Oryza sativa PSB28 Photosystem II reaction center PSB28 protein, chloroplastic

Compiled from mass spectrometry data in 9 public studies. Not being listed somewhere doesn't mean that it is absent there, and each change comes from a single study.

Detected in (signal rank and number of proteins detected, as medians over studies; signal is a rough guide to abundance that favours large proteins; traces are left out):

- leaf (Oryza sativa with Magnaporthe oryzae) [#310 of 2300 (1 study)]
- seedling [#850 of 4200 (1 study)]
- leaf [#1400 of 6200 (7 studies, 94 to 3300)]
- shoot [#1300 of 4300 (1 study)]
- shoot (Oryza sativa with Rhizoctonia solani) [#1600 of 4300 (1 study)]